**Phototropin-1 (PHOT1), Arabidopsis thaliana [O48963]**

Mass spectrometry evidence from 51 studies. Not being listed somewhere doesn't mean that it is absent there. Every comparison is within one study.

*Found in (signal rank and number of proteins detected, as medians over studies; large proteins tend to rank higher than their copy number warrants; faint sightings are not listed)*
leaf epidermis (Arabidopsis thaliana with Fusarium graminearum) [#350 of 3600 (1 study)]
leaf epidermis [#470 of 3700 (1 study)]
dry seed [#830 of 2800 (1 study)]
shoot [#1200 of 4400 (5 studies, 750 to 2600)]
leaf [#1000 of 2600 (13 studies, middle half 640 to 1100)]
seedling [#1500 of 4200 (16 studies, middle half 950 to 1800)]
rosette [#1300 of 2700 (4 studies, 540 to 1900)]
whole plant [#2200 of 4600 (5 studies, 1100 to 4100)]
root [#3200 of 4800 (1 study)]
seed [#4100 of 7800 (1 study)]

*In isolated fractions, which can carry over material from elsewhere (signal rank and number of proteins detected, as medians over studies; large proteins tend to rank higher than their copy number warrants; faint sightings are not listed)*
hypocotyl, membranes [#130 of 910 (1 study)]
leaf, membranes [#310 of 2600 (1 study)]

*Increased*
leaves of hydroponically grown Arabidopsis thaliana plants carrying dexamethasone-inducible Agrobacterium ipt (DEX:IPT); cold (5 °C, 7 days) at low light vs 20 °C at standard light, both with dexamethasone: 3×
seeds of Arabidopsis thaliana Col-0; 72 h vs 48 h after imbibition: 2.4× (n=3)
shoots of Arabidopsis thaliana seedlings; 48 h phosphate resupply vs continued phosphate starvation: 3.4× (n=4)

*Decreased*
leaves of Arabidopsis thaliana; amiNAA10 knockdown vs wild type: 1.6× (n=3)
leaves of 5-week-old Arabidopsis thaliana Col-0 plants; 8 h high light vs normal light: 1.5× (n=4)
leaves of five-week-old Arabidopsis thaliana plants; 24 h high light vs control light, wild type: 1.5× (n=3)
roots of 14-day-old Arabidopsis thaliana seedlings grown on MS Gelzan plates; proUBQ10::sfGFP-MfnG (OMY-producing) vs wild type: 7.7× (n=3)
seeds of Arabidopsis thaliana accession Cvi-0 vs seeds of Arabidopsis thaliana accession Col-0; Cvi-0 vs Col-0, imbibed seeds, monosomal fraction: 3× (n=3)
seedlings of Arabidopsis thaliana Col-0; gun1-101 clpc1 double mutant (20 days) vs wild type (11 days): 1.6× (n=3)
whole seedlings of Arabidopsis thaliana Col-0 grown 3 days in the dark; 12 h white light vs 0 h (etiolated): 1.9× (n=3)
whole seedlings of Arabidopsis thaliana Col-0 grown 3 days in the dark; 24 h white light vs 0 h (etiolated): 2.1× (n=3)
whole seedlings of Arabidopsis thaliana Col-0 grown 3 days in the dark; 48 h white light vs 0 h (etiolated): 3× (n=3)
whole seedlings of Arabidopsis thaliana Col-0 grown 3 days in the dark; 72 h white light vs 0 h (etiolated): 3× (n=3)
whole seedlings of Arabidopsis thaliana Col-0 grown 3 days in the dark; 96 h white light vs 0 h (etiolated): 3.2× (n=3)
3-day-old Arabidopsis thaliana seedlings; bpg2-2 mutant vs wild type: 2.2× (n=3)
seedlings of Arabidopsis thaliana Col-0; 150 mM NaCl for 2 days vs untreated, in Col-0: 3× (n=3)
seedlings of Arabidopsis thaliana bes1-D mutant; 150 mM NaCl for 2 days vs untreated, in bes1-D: 2.6× (n=3)
axenic Arabidopsis thaliana seedlings grown in vitro for 24 days; chs5 mutant vs Col-0 wild type, both mock-inoculated: 3.4× (n=3)
rof1 rof2 double mutant Arabidopsis thaliana seedlings vs wild-type Arabidopsis thaliana seedlings; rof1 rof2 double mutant vs wild type, both at 22 °C: 2.5× (n=3)
rof1 rof2 double mutant Arabidopsis thaliana seedlings vs wild-type Arabidopsis thaliana seedlings; rof1 rof2 double mutant vs wild type, both after heat acclimation at 37 °C: 3.2× (n=3)
6-day-old Arabidopsis thaliana Col-0 seedlings; lincomycin vs untreated, in Col-0: 2× (n=3)
6-day-old Arabidopsis thaliana gun1-102 mutant seedlings; lincomycin vs untreated, in gun1-102 mutant: 2.4× (n=3)
shoots of 14-day-old Arabidopsis thaliana seedlings grown on MS Gelzan plates; proUBQ10::sfGFP-MfnG (OMY-producing) vs wild type: 1.6× (n=3)
Arabidopsis thaliana Col-0 plants; nitrogen starvation vs control with nitrogen: 3.3× (n=4)
Arabidopsis thaliana plants; carbon starvation vs control with carbon, in atg5 knockout: 1.7× (n=4)
Arabidopsis thaliana plants; nitrogen starvation vs control with nitrogen, in atg5 knockout: 5.1× (n=4)
Arabidopsis thaliana plants; carbon starvation vs control with carbon, in atg7 knockout: 1.9× (n=4); this study has 3 more such comparisons